# syx-3 Putative syntaxin-3, Caenorhabditis elegans

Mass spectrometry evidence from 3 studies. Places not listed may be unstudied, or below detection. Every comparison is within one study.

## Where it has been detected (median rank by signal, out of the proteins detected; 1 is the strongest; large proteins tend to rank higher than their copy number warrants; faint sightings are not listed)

• L4 larva [#2900 of 6000 (1 study)]
• whole organism [#3200 of 5300 (1 study)]

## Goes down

• soluble fraction of lysate from non-synchronized hsp-17 deletion Caenorhabditis elegans heated at 37 °C; added Sip1 vs no added chaperone: 1.7× (n=4)